Title: NPHP4 Nephrocystin-4 in Homo sapiens

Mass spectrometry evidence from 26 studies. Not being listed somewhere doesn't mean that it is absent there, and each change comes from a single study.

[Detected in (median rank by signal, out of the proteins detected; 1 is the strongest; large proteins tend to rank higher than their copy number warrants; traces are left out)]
nasal epithelium ALI culture	rank 2000 of 4300 (1 study)
nasal epithelium ALI culture (Homo sapiens with Severe acute respiratory syndrome coronavirus 2)	rank 2000 of 4300 (1 study)
ovarian tumor	rank 3100 of 8900 (1 study)
small airway	rank 1700 of 2600 (1 study)
MD55A3 cells	rank 3400 of 7700 (1 study)
honeycomb cyst airway	rank 2400 of 3500 (1 study)
IMR-90 cells	rank 3900 of 8800 (1 study)
K029A cells	rank 3900 of 6600 (1 study)
Jurkat cells	rank 4800 of 7700 (1 study)
H441 cells	rank 4900 of 7600 (1 study)
HepG2 cells	rank 5500 of 8200 (1 study)
HEK293 cells	rank 6600 of 9800 (2 studies, 5900 to 7400)
D283 Med cells	rank 6600 of 9600 (1 study)
1321N1 cells	rank 7100 of 11000 (1 study)
SK-MEL-28 cells	rank 7500 of 11000 (1 study)

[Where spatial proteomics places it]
nucleus	HEK293 cells

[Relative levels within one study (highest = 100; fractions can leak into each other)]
CCRF-HSB-2 cells 100, Jurkat cells 93, RPMI-8402 cells 87, P12-ICHIKAWA cells 82, down to COG-LL-355h cells 34

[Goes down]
riboflavin-deficient vs 1 µM riboflavin medium, 144 h [human A375 melanoma cells]: 1.5× (n=5)
invasive carcinoma vs FOXJ1-negative epithelium [laser-microdissected epithelial cells from human fallopian tube lesions and high-grade serous carcinoma]: 1.6× (n=6)
DMAG-17 (3 days) vs untreated [proliferative early-passage human IMR90 lung fibroblasts]: quantified only in untreated (n=3)
chronic BRAF-inhibitor resistant vs parental, both DMSO-treated [human K029A melanoma cells]: 1.7× (n=3)
compound T (48 h) vs DMSO [human LNCaP cells]: 1.5× (n=3)
IFNγ (250 U/ml, 48 h) vs untreated [human MD55A3 melanoma cells]: quantified only in Untreated (n=2)
differentiation for 10 days vs undifferentiated, wild type [human SH-SY5Y neuroblastoma cells]: quantified only in WT undifferentiated (n=3)
acidic pH 6.4 vs pH 7.4, both in hypoxia [human SW1222 colorectal cancer cells]: 1.7× (n=3)
MVA infection (12 h) vs mock-infected (12 h) [PMA-differentiated human THP-1 macrophages]: 1.5× (n=2)

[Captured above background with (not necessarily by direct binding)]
EPHB6-BirA*-FLAG pull-down vs YFP-BirA*-FLAG control [streptavidin pull-downs from human Flp-In T-REx HEK293 cells expressing BirA* fusion proteins, treated with tetracycline and biotin]: quantified only in EPHB6 bait (n=3)
HA-NPHP4 wild-type pull-down vs HA-GFP alone [anti-HA pull-downs from human SK-N-BE2 neuroblastoma cells expressing HA-tagged proteins]: quantified only in NPHP4 WT (n=4)
HA-NPHP4 S862N pull-down vs HA-GFP alone [anti-HA pull-downs from human SK-N-BE2 neuroblastoma cells expressing HA-tagged proteins]: quantified only in NPHP4 S862N (n=4)

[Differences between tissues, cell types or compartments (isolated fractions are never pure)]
FOXJ1-positive vs FOXJ1-negative epithelium [laser-microdissected epithelial cells from human fallopian tube lesions and high-grade serous carcinoma]: 2.9× higher (n=25)

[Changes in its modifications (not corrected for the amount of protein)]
S142 phosphorylation (O75161): 30 min anti-IgM stimulation vs unstimulated, both with DMSO solvent [human BL-2 Burkitt lymphoma cells]: 1.6× higher (n=2)
S142 phosphorylation (O75161): 8 days vs 0 min of differentiation [human pluripotent stem cells differentiating into cerebral organoids]: 1.5× higher (n=4)
S496 phosphorylation (O75161): 10% serum (10 min) vs untreated [human cardiac myocytes (HCM) in culture]: 1.7× higher (n=4)
S496 phosphorylation (O75161): USP7 inhibitor (2 h) vs untreated [human retinal pigment epithelial cells]: 1.4× higher (n=3)
S862 phosphorylation (O75161): 10% serum (10 min) vs untreated [human cardiac myocytes (HCM) in culture]: 3.5× lower (n=4)
S868 phosphorylation (O75161): 30 min anti-IgM stimulation vs unstimulated, both with DMSO solvent [human BL-2 Burkitt lymphoma cells]: 1.4× higher (n=2)
Y1052 phosphorylation (O75161): 10% serum (10 min) vs untreated [human cardiac myocytes (HCM) in culture]: 2.4× higher (n=4)